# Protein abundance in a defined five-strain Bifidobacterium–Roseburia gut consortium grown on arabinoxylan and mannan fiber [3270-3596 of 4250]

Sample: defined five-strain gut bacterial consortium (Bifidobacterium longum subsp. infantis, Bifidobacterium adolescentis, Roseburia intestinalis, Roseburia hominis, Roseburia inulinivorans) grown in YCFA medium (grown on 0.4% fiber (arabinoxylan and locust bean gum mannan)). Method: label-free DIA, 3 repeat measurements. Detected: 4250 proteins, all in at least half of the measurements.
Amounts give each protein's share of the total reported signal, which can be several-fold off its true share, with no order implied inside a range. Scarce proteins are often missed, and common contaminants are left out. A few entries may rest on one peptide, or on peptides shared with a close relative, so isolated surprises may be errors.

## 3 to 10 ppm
araQ_16 – ABC transporter, permease protein from Roseburia intestinalis
arcB_1 – Stage 0 sporulation protein A homolog from Roseburia intestinalis
asd – Aspartate-semialdehyde dehydrogenase from Bifidobacterium adolescentis
atpC – ATP synthase epsilon chain from Bifidobacterium adolescentis
BAD_0024 – Phosphoenolpyruvate carboxylase from Bifidobacterium adolescentis
BAD_0123 – Possible phosphodiesterase from Bifidobacterium adolescentis
BAD_0178 – IclR-type transcriptional regulator from Bifidobacterium adolescentis
BAD_0297 – Probable aminotransferase from Bifidobacterium adolescentis
BAD_0509 – Transposase from Bifidobacterium adolescentis
BAD_0777 – GMP reductase from Bifidobacterium adolescentis
BAD_0873 – Possible reductase from Bifidobacterium adolescentis
BAD_1133 – Cell wall synthesis protein Wag31 from Bifidobacterium adolescentis
BAD_1259 – L-2-amino-thiazoline-4-carboxylic acid hydrolase from Bifidobacterium adolescentis
BAD_1334 – Dihydroorotate dehydrogenase (quinone) from Bifidobacterium adolescentis
BAD_1353 – Uncharacterized protein from Bifidobacterium adolescentis
BAD_1371 – Na+/H+-dicarboxylate symporter from Bifidobacterium adolescentis
BAD_1565 – LacI-type transcriptional regulator from Bifidobacterium adolescentis
bglB_3 – Glycosyl hydrolase family 3 N-terminal domain protein from Roseburia intestinalis
Blon_0180 – Dipeptidase from Bifidobacterium longum
Blon_0207 – 6-phosphogluconate dehydrogenase, decarboxylating from Bifidobacterium longum
Blon_0220 – Transcriptional regulator, TetR family from Bifidobacterium longum
Blon_0310 – H+-transporting two-sector ATPase, delta/epsilon subunit from Bifidobacterium longum
Blon_0317 – Putative endoribonuclease L-PSP from Bifidobacterium longum
Blon_0548 – Hypoxanthine phosphoribosyltransferase from Bifidobacterium longum
Blon_0883 – Extracellular solute-binding protein, family 1 from Bifidobacterium longum
Blon_0892 – BioF2-like acetyltransferase domain-containing protein from Bifidobacterium longum
Blon_0940 – RelA/SpoT domain protein from Bifidobacterium longum
Blon_0956 – Phospholipid/glycerol acyltransferase from Bifidobacterium longum
Blon_1051 – Isocitrate dehydrogenase from Bifidobacterium longum
Blon_1159 – Preprotein translocase YajC subunit from Bifidobacterium longum
Blon_1174 – Haloacid dehalogenase domain protein hydrolase from Bifidobacterium longum
Blon_1424 – NUDIX hydrolase from Bifidobacterium longum
Blon_1441 – HAD-superfamily hydrolase, subfamily IA, variant 3 from Bifidobacterium longum
Blon_1538 – Addiction module antitoxin, RelB/DinJ family from Bifidobacterium longum
Blon_1593 – FeS assembly protein SufD from Bifidobacterium longum
Blon_1680 – Cupin from Bifidobacterium longum
Blon_1691 – Proline iminopeptidase from Bifidobacterium longum
Blon_1718 – Amidohydrolase from Bifidobacterium longum
Blon_1782 – Type I restriction enzyme R protein N-terminal domain-containing protein from Bifidobacterium longum
Blon_1850 – Regulatory protein GntR, HTH from Bifidobacterium longum
Blon_2032 – Aminopeptidase N from Bifidobacterium longum
Blon_2068 – Putative transcriptional regulator, Crp/Fnr family from Bifidobacterium longum
Blon_2264 – Restriction endonuclease type II-like domain-containing protein from Bifidobacterium longum
Blon_2302 – Ribonuclease E from Bifidobacterium longum
Blon_2316 – Homoserine dehydrogenase from Bifidobacterium longum
Blon_2349 – Dihydrodipicolinate synthetase from Bifidobacterium longum
Blon_2355 – beta-N-acetylhexosaminidase from Bifidobacterium longum
Blon_2389 – UDP-glucose 6-dehydrogenase from Bifidobacterium longum
Blon_2394 – ABC transporter related from Bifidobacterium longum
Blon_2423 – Aminopeptidase from Bifidobacterium longum
Blon_2447 – Nitroreductase from Bifidobacterium longum
C0FQS8 – ABC transporter, ATP-binding protein from Roseburia inulinivorans
C0FQZ9 – DNA-binding helix-turn-helix protein from Roseburia inulinivorans
C0FSE5 – Cell filamentation protein Fic from Roseburia inulinivorans
C0FWC9 – ABC transporter, permease protein from Roseburia inulinivorans
C0FXH4 – CRISPR-associated endonuclease Cas1 from Roseburia inulinivorans
C0FZ85 – DUF1430 domain-containing protein from Roseburia inulinivorans
C0FZT4 – histidine kinase from Roseburia inulinivorans
C7GCS6 – DNA binding domain, excisionase family from Roseburia intestinalis
C7GG52 – TnpV protein from Roseburia intestinalis
cbiD – Cobalt-precorrin-5B C(1)-methyltransferase from Roseburia intestinalis
chbP – N,N'-diacetylchitobiose phosphorylase from Roseburia intestinalis
cidB – Holin-like protein CidB from Roseburia intestinalis
clpB – Chaperone protein ClpB from Bifidobacterium longum
clpP – ATP-dependent Clp protease proteolytic subunit from Bifidobacterium longum
cobD_1 – Cobalamin biosynthesis protein CobD from Roseburia intestinalis
corC – Magnesium and cobalt efflux protein CorC from Roseburia intestinalis
cotS – Putative spore coat protein YutH from Roseburia intestinalis
cph2_9 – Diguanylate cyclase (GGDEF) domain protein from Roseburia intestinalis
cscB – Sucrose transport protein from Bifidobacterium adolescentis
cysA_1 – ABC transporter, ATP-binding protein from Roseburia intestinalis
cysA_3 – ABC-type quaternary amine transporter from Roseburia intestinalis
ddl – D-alanine--D-alanine ligase from Bifidobacterium longum
degP – Possible DO serine protease from Bifidobacterium adolescentis
dxs – 1-deoxy-D-xylulose-5-phosphate synthase from Roseburia hominis
ffh – Signal recognition particle protein from Bifidobacterium adolescentis
fliP – Flagellar biosynthetic protein FliP from Roseburia intestinalis
ftsL_1 – Cell division protein FtsL from Roseburia intestinalis
ftsL_2 – Cell division protein FtsL from Roseburia intestinalis
ftsX – Cell division protein FtsX from Roseburia intestinalis
gabR – HTH-type transcriptional regulatory protein GabR from Roseburia intestinalis
gif – Probable UDP-galactopyranose mutase from Bifidobacterium adolescentis
glgB – 1,4-alpha-glucan branching enzyme GlgB from Bifidobacterium longum
glnB – Nitrogen regulatory protein P-II from Bifidobacterium adolescentis
gltC_3 – HTH-type transcriptional regulator GltC from Roseburia intestinalis
gpsA – Glycerol-3-phosphate dehydrogenase from Bifidobacterium adolescentis
guaA – GMP synthase [glutamine-hydrolyzing] from Bifidobacterium longum
gyrA – DNA gyrase subunit A from Bifidobacterium longum
hag_1 – Flagellin from Roseburia intestinalis
hag_2 – Flagellin from Roseburia intestinalis
hcp_2 – Hydroxylamine reductase from Roseburia intestinalis
hemN_2 – Oxygen-independent coproporphyrinogen III oxidase from Roseburia intestinalis
hisA – 1-(5-phosphoribosyl)-5-[(5-phosphoribosylamino)methylideneamino] imidazole-4-carboxamide isomerase from Bifidobacterium longum
hisI – Phosphoribosyl-AMP cyclohydrolase from Bifidobacterium adolescentis
hprT – Hypoxanthine phosphoribosyltransferase from Bifidobacterium adolescentis
ileS – Isoleucine--tRNA ligase from Bifidobacterium longum
ilvB1 – Acetolactate synthase from Bifidobacterium adolescentis
ilvE – branched-chain-amino-acid transaminase from Bifidobacterium adolescentis
immR_1 – DNA-binding helix-turn-helix protein from Roseburia intestinalis
kojP – Kojibiose phosphorylase from Roseburia intestinalis
licT – Transcription antiterminator LicT from Roseburia intestinalis
lmrA – Multidrug resistance ABC transporter ATP-binding and permease protein from Roseburia intestinalis
metF – Methylenetetrahydrofolate reductase from Bifidobacterium adolescentis
murK – DNA-binding helix-turn-helix protein from Roseburia intestinalis
natR_3 – Stage 0 sporulation protein A homolog from Roseburia intestinalis
orn – Oligoribonuclease from Bifidobacterium longum
oxaA – Membrane protein insertase YidC from Bifidobacterium adolescentis
pfp – Pyrophosphate--fructose 6-phosphate 1-phosphotransferase from Roseburia hominis
phoR_1 – histidine kinase from Roseburia intestinalis
por_1 – Polyol:NADP oxidoreductase from Roseburia intestinalis
purE – N5-carboxyaminoimidazole ribonucleotide mutase from Bifidobacterium longum
pyrC – Dihydroorotase from Bifidobacterium adolescentis
queE_1 – 7-carboxy-7-deazaguanine synthase from Roseburia intestinalis
rbpA – RNA polymerase-binding protein RbpA from Bifidobacterium longum
rebM – Demethylrebeccamycin-D-glucose O-methyltransferase from Roseburia intestinalis
recD – RecBCD enzyme subunit RecD from Roseburia intestinalis
recF_2 – DNA replication and repair protein RecF from Roseburia intestinalis
RHOM_00035 – Uncharacterized protein from Roseburia hominis
RHOM_00040 – DUF2520 domain-containing protein from Roseburia hominis
RHOM_00275 – Cof-like hydrolase from Roseburia hominis
RHOM_00645 – Uncharacterized flagellar protein FlaG from Roseburia hominis
RHOM_00690 – Spore protein YkvP/CgeB glycosyl transferase-like domain-containing protein from Roseburia hominis
RHOM_00800 – Glutamine--scyllo-inositol transaminase from Roseburia hominis
RHOM_00865 – Methyltransferase type 12 from Roseburia hominis
RHOM_01100 – site-specific DNA-methyltransferase (adenine-specific) from Roseburia hominis
RHOM_01235 – Oligo-1,6-glucosidase from Roseburia hominis
RHOM_02090 – ICESt1 ORFD ATP/GTP-binding protein from Roseburia hominis
RHOM_02290 – Uncharacterized protein from Roseburia hominis
RHOM_02530 – Stage 0 sporulation protein A homolog from Roseburia hominis
RHOM_02535 – Penicillin-binding protein 1A from Roseburia hominis
RHOM_02550 – S1 RNA binding domain protein from Roseburia hominis
RHOM_02570 – NLP/P60 family protein from Roseburia hominis
RHOM_02690 – L-1,2-propanediol oxidoreductase from Roseburia hominis
RHOM_03520 – Copper-exporting P-type ATPase from Roseburia hominis
RHOM_03900 – Stage 0 sporulation protein A homolog from Roseburia hominis
RHOM_03920 – Uncharacterized protein from Roseburia hominis
RHOM_03960 – DUF1002 domain-containing protein from Roseburia hominis
RHOM_04390 – ATPase from Roseburia hominis
RHOM_04430 – Uncharacterized protein from Roseburia hominis
RHOM_04625 – Transcriptional regulator, BadM/Rrf2 family protein from Roseburia hominis
RHOM_04775 – Cadherin-like beta-sandwich-like domain-containing protein from Roseburia hominis
RHOM_04870 – Anaerobic ribonucleoside-triphosphate reductase-activating protein from Roseburia hominis
RHOM_05065 – Type II toxin-antitoxin system RelB/DinJ family antitoxin from Roseburia hominis
RHOM_05155 – Histidinol-phosphatase from Roseburia hominis
RHOM_05565 – Transcriptional regulator, GntR family with aminotransferase domain from Roseburia hominis
RHOM_05710 – Uncharacterized protein from Roseburia hominis
RHOM_05775 – Transmembrane lipoprotein from Roseburia hominis
RHOM_06015 – Glycoside hydrolase clan GH-D from Roseburia hominis
RHOM_06400 – 1-(5-phosphoribosyl)-5-amino-4-imidazole-carboxylate (AIR) carboxylase from Roseburia hominis
RHOM_06725 – Methyl-accepting chemotaxis protein from Roseburia hominis
RHOM_06730 – Putative ABC transport system substrate-binding protein from Roseburia hominis
RHOM_06975 – Basal-body rod modification protein FlgD from Roseburia hominis
RHOM_06990 – Motility protein A from Roseburia hominis
RHOM_07105 – DUF2802 domain-containing protein from Roseburia hominis
RHOM_07175 – Isoprenyl transferase from Roseburia hominis
RHOM_07475 – Cellobiose phosphorylase-like protein from Roseburia hominis
RHOM_07585 – 1-acyl-sn-glycerol-3-phosphate acyltransferase from Roseburia hominis
RHOM_07610 – Pseudouridine synthase from Roseburia hominis
RHOM_07735 – NAD(P)/FAD-dependent oxidoreductase from Roseburia hominis
RHOM_08035 – Carbonate dehydratase from Roseburia hominis
RHOM_08210 – Altronate oxidoreductase from Roseburia hominis
RHOM_08260 – NUDIX hydrolase from Roseburia hominis
RHOM_08475 – Riboflavin biosynthesis protein from Roseburia hominis
RHOM_08570 – Putative UDP-N-acetylglucosamine diphosphorylase from Roseburia hominis
RHOM_08915 – Phospho-2-dehydro-3-deoxyheptonate aldolase from Roseburia hominis
RHOM_09020 – Precorrin-4 C11-methyltransferase from Roseburia hominis
RHOM_09060 – Nicotinate-nucleotide--dimethylbenzimidazole phosphoribosyltransferase from Roseburia hominis
RHOM_09345 – HAD superfamily hydrolase YkrA-like protein from Roseburia hominis
RHOM_09430 – Transcriptional regulator from Roseburia hominis
RHOM_09445 – Aminotransferase from Roseburia hominis
RHOM_09750 – Flagellar biosynthesis from Roseburia hominis
RHOM_09995 – Protein serine/threonine phosphatase from Roseburia hominis
RHOM_10860 – site-specific DNA-methyltransferase (adenine-specific) from Roseburia hominis
RHOM_10990 – Alanine racemase from Roseburia hominis
RHOM_11120 – inorganic diphosphatase from Roseburia hominis
RHOM_11415 – Methyl-accepting chemotaxis sensory transducer from Roseburia hominis
RHOM_11420 – beta-N-acetylhexosaminidase from Roseburia hominis
RHOM_11650 – Hydroxyacylglutathione hydrolase from Roseburia hominis
RHOM_11940 – Glycosyl transferase family 2 from Roseburia hominis
RHOM_12050 – Galactoside O-acetyltransferase from Roseburia hominis
RHOM_12170 – Amidohydrolase from Roseburia hominis
RHOM_12270 – Lipopolysaccharide biosynthesis protein LicD from Roseburia hominis
RHOM_12430 – Putative ABC transporter substrate-binding protein from Roseburia hominis
RHOM_12440 – ABC-type uncharacterized transport system, ATPase component from Roseburia hominis
RHOM_12755 – Uncharacterized protein from Roseburia hominis
RHOM_12925 – Uncharacterized protein from Roseburia hominis
RHOM_12975 – Putative transcriptional regulator from Roseburia hominis
RHOM_13080 – Uncharacterized protein from Roseburia hominis
RHOM_13180 – DNA replication protein DnaC from Roseburia hominis
RHOM_13400 – Bi-functional aminoacyl-tRNA synthetase, putative from Roseburia hominis
RHOM_13975 – DEAD/DEAH box helicase from Roseburia hominis
RHOM_14820 – Family 5 extracellular solute-binding protein from Roseburia hominis
RHOM_14825 – Rhodanese domain-containing protein from Roseburia hominis
RHOM_15070 – Phosphoribosyl-ATP pyrophosphohydrolase from Roseburia hominis
RHOM_16225 – ABC3 transporter permease C-terminal domain-containing protein from Roseburia hominis
RHOM_16455 – TnpV protein from Roseburia hominis
RHOM_16665 – Stage 0 sporulation protein A homolog from Roseburia hominis
RHOM_16715 – Guanylate kinase from Roseburia hominis
RHOM_16740 – Uncharacterized protein from Roseburia hominis
RHOM_16880 – Oxygen sensor histidine kinase NreB from Roseburia hominis
RIL182_00053 – DUF4367 domain-containing protein from Roseburia intestinalis
RIL182_00083 – SGNH hydrolase-type esterase domain-containing protein from Roseburia intestinalis
RIL182_00164 – Uncharacterized protein from Roseburia intestinalis
RIL182_00175 – Endonuclease/exonuclease/phosphatase family protein from Roseburia intestinalis
RIL182_00345 – Toxin-antitoxin system, toxin component, RelE family from Roseburia intestinalis
RIL182_00346 – Uncharacterized protein from Roseburia intestinalis
RIL182_00517 – Uncharacterized protein from Roseburia intestinalis
RIL182_00550 – HTH cro/C1-type domain-containing protein from Roseburia intestinalis
RIL182_00736 – ABC transporter substrate binding protein from Roseburia intestinalis
RIL182_00783 – Transposase IS4-like domain-containing protein from Roseburia intestinalis
RIL182_00854 – Cyclic nucleotide-binding domain protein from Roseburia intestinalis
RIL182_01119 – Glycosyl hydrolase, family 31 from Roseburia intestinalis
RIL182_01215 – Uncharacterized protein from Roseburia intestinalis
RIL182_01276 – HPr domain-containing protein from Roseburia intestinalis
RIL182_01330 – HTH deoR-type domain-containing protein from Roseburia intestinalis
RIL182_01449 – Bacterial Ig-like domain-containing protein from Roseburia intestinalis
RIL182_01520 – Uncharacterized protein from Roseburia intestinalis
RIL182_01568 – HTH tetR-type domain-containing protein from Roseburia intestinalis
RIL182_01663 – PqqD family protein from Roseburia intestinalis
RIL182_01664 – dTDP-4-dehydrorhamnose reductase from Roseburia intestinalis
RIL182_01794 – YolD-like protein from Roseburia intestinalis
RIL182_01797 – ABC-2 type transporter transmembrane domain-containing protein from Roseburia intestinalis
RIL182_01929 – RND related barrel-sandwich hybrid domain-containing protein from Roseburia intestinalis
RIL182_01999 – Fibronectin type-III domain-containing protein from Roseburia intestinalis
RIL182_02006 – Uncharacterized protein from Roseburia intestinalis
RIL182_02227 – Uncharacterized protein from Roseburia intestinalis
RIL182_02277 – Sak4 single strand DNA annealing protein from Roseburia intestinalis
RIL182_02326 – DUF5717 domain-containing protein from Roseburia intestinalis
RIL182_02375 – ABC transporter ATP-binding protein from Roseburia intestinalis
RIL182_02382 – Vitamin B12 dependent methionine synthase, activation domain protein from Roseburia intestinalis
RIL182_02551 – Uncharacterized protein from Roseburia intestinalis
RIL182_02571 – MmcQ/YjbR family DNA-binding protein from Roseburia intestinalis
RIL182_02645 – Uncharacterized protein from Roseburia intestinalis
RIL182_02670 – Riboflavin biosynthesis protein from Roseburia intestinalis
RIL182_02754 – Uncharacterized protein from Roseburia intestinalis
RIL182_03004 – Nucleoside phosphorylase domain-containing protein from Roseburia intestinalis
RIL182_03057 – 3'3'-cGAMP-specific phosphodiesterase 2 from Roseburia intestinalis
RIL182_03271 – Uncharacterized protein from Roseburia intestinalis
RIL182_03320 – Uncharacterized protein from Roseburia intestinalis
RIL182_03514 – Uncharacterized protein from Roseburia intestinalis
RIL182_03565 – ATPase AAA-type core domain-containing protein from Roseburia intestinalis
RIL182_03689 – Glycosyltransferase, group 1 family protein from Roseburia intestinalis
RIL182_03835 – Aspartate dehydrogenase from Roseburia intestinalis
RIL182_03971 – ABC transporter, solute-binding protein from Roseburia intestinalis
RIL182_03978 – Glycosyl hydrolase, family 43 from Roseburia intestinalis
RIL182_03994 – Beta-galactosidase BoGH2A from Roseburia intestinalis
ROSEINA2194_00868 – ABC transporter, ATP-binding protein from Roseburia inulinivorans
ROSEINA2194_00973 – Chemotaxis protein CheA from Roseburia inulinivorans
ROSEINA2194_01299 – Helix-turn-helix domain-containing protein from Roseburia inulinivorans
ROSEINA2194_02312 – Aminotransferase from Roseburia inulinivorans
ROSEINA2194_04007 – Hydrolase, NUDIX family from Roseburia inulinivorans
serS – Serine--tRNA ligase from Bifidobacterium longum
spoIIAA – Anti-sigma factor antagonist from Roseburia intestinalis
spoIIE – Stage II sporulation protein E from Roseburia intestinalis
srrA_4 – Stage 0 sporulation protein A homolog from Roseburia intestinalis
sucC – Succinate--CoA ligase from Bifidobacterium longum
sufS_1 – cysteine desulfurase from Roseburia intestinalis
thiD – Hydroxymethylpyrimidine/phosphomethylpyrimidine kinase from Roseburia intestinalis
tqsA – AI-2 transport protein TqsA from Roseburia intestinalis
uidA – Beta-glucuronidase from Roseburia intestinalis
ureR – Transcriptional regulator, AraC family from Roseburia intestinalis
wfgD – Glycosyltransferase, group 2 family protein from Roseburia intestinalis
whiA – Probable cell division protein WhiA from Bifidobacterium adolescentis
xylS – Alpha-xylosidase from Bifidobacterium adolescentis
yteP_2 – ABC transporter, permease protein from Roseburia intestinalis
ytfQ_2 – ABC transporter periplasmic-binding protein YtfQ from Roseburia intestinalis

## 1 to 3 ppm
A0AAQ2UDJ4 – Methyltransferase from Roseburia intestinalis
apbE_2 – FAD:protein FMN transferase from Roseburia intestinalis
BAD_0806 – Preprotein translocase subunit YajC from Bifidobacterium adolescentis
BAD_1545 – Chaperone protein similar to DnaJ from Bifidobacterium adolescentis
bglB_5 – Glycosyl hydrolase family 3 N-terminal domain protein from Roseburia intestinalis
Blon_0064 – Tryptophan--tRNA ligase from Bifidobacterium longum
Blon_0166 – Aspartate-semialdehyde dehydrogenase from Bifidobacterium longum
Blon_0251 – Copper-translocating P-type ATPase from Bifidobacterium longum
Blon_0638 – Purine nucleosidase from Bifidobacterium longum
Blon_0747 – Extracellular solute-binding protein, family 3 from Bifidobacterium longum
Blon_0845 – D-3-phosphoglycerate dehydrogenase from Bifidobacterium longum
Blon_1906 – Electron transport complex, RnfABCDGE type, D subunit from Bifidobacterium longum
Blon_2246 – 4-alpha-glucanotransferase from Bifidobacterium longum
Blon_2326 – Regulatory protein, IclR from Bifidobacterium longum
Blon_2474 – DUF4032 domain-containing protein from Bifidobacterium longum
C0FR01 – 23S rRNA m2A2503 methyltransferase from Roseburia inulinivorans
clp1 – ATP-dependent Clp protease proteolytic subunit from Bifidobacterium adolescentis
cls_1 – Cardiolipin synthase from Roseburia intestinalis
cycB_2 – ABC transporter, solute-binding protein from Roseburia intestinalis
def – Peptide deformylase from Bifidobacterium longum
dut – Deoxyuridine 5'-triphosphate nucleotidohydrolase from Bifidobacterium longum
fldZ – Cinnamate reductase from Roseburia intestinalis
fmt – Methionyl-tRNA formyltransferase from Bifidobacterium longum
gltD – Glutamate synthase from Bifidobacterium adolescentis
lacF_2 – Lactose transport system permease protein LacF from Roseburia intestinalis
leuA – 2-isopropylmalate synthase from Bifidobacterium longum
luxS – S-ribosylhomocysteine lyase from Bifidobacterium longum
mepA_16 – Multidrug export protein MepA from Roseburia intestinalis
pheS – Phenylalanine--tRNA ligase alpha subunit from Bifidobacterium longum
por_3 – Mannitol dehydrogenase domain protein from Roseburia intestinalis
prsA1 – Ribose-phosphate pyrophosphokinase from Bifidobacterium adolescentis
RHOM_01910 – DNA alkylation repair enzyme from Roseburia hominis
RHOM_04065 – Alpha/beta fold family hydrolase from Roseburia hominis
RHOM_04460 – Acetolactate synthase from Roseburia hominis
RHOM_04880 – Flagellin lysine-N-methylase from Roseburia hominis
RHOM_07000 – Flagellar protein FliL from Roseburia hominis
RHOM_08950 – DUF3783 domain-containing protein from Roseburia hominis
RHOM_09545 – cysteine-S-conjugate beta-lyase from Roseburia hominis
RHOM_09615 – Nitrilotriacetate monooxygenase component B from Roseburia hominis
RHOM_11385 – Uncharacterized protein from Roseburia hominis
RHOM_11395 – D-lactate dehydrogenase from Roseburia hominis
RHOM_11405 – Glycoside hydrolase family 2 from Roseburia hominis
RHOM_11750 – Putative mutarotase from Roseburia hominis
RHOM_11895 – Cyclomaltodextrinase from Roseburia hominis
RHOM_12305 – Glycosyl transferase family 1 domain-containing protein from Roseburia hominis
RHOM_12485 – NTP pyrophosphohydrolase MazG-like domain-containing protein from Roseburia hominis
RHOM_12555 – Uncharacterized protein from Roseburia hominis
RHOM_12965 – Multidrug transporter from Roseburia hominis
RHOM_13965 – Uncharacterized protein from Roseburia hominis
RIL182_00172 – DUF2179 domain-containing protein from Roseburia intestinalis
RIL182_02697 – 5'-nucleotidase from Roseburia intestinalis
RIL182_03023 – Uncharacterized protein from Roseburia intestinalis
RIL182_03077 – DUF624 domain-containing protein from Roseburia intestinalis
RIL182_03654 – DNA-binding protein from Roseburia intestinalis
rmlB1 – dTDP-glucose 4,6-dehydratase from Bifidobacterium adolescentis
ROSEINA2194_01029 – cysteine desulfurase from Roseburia inulinivorans
ROSEINA2194_02807 – Uncharacterized protein from Roseburia inulinivorans
ssuA_1 – ABC transporter, substrate-binding protein, aliphatic sulfonates family from Roseburia intestinalis
thrA – Homoserine dehydrogenase from Bifidobacterium adolescentis
wcaJ – UDP-glucose:undecaprenyl-phosphate glucose-1-phosphate transferase from Roseburia intestinalis
ykvP_3 – Spore protein YkvP from Roseburia intestinalis